Oryza sativa LOC_Os03g60740 (Expressed protein)

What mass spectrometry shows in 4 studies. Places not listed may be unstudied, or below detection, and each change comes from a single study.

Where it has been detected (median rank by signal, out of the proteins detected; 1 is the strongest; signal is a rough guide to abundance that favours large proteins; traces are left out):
shoot (Oryza sativa with Rhizoctonia solani) [no. 610 of 4300 (1 study)]
shoot [no. 630 of 4300 (1 study)]
leaf (Oryza sativa with Magnaporthe oryzae) [no. 750 of 2300 (1 study)]
leaf [no. 1000 of 4500 (2 studies, 520 to 1600)]
anther [no. 1200 of 1700 (1 study)]

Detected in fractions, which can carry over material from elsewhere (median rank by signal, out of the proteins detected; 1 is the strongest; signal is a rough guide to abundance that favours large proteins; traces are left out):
shoot, extracellular vesicles [no. 990 of 3900 (1 study)]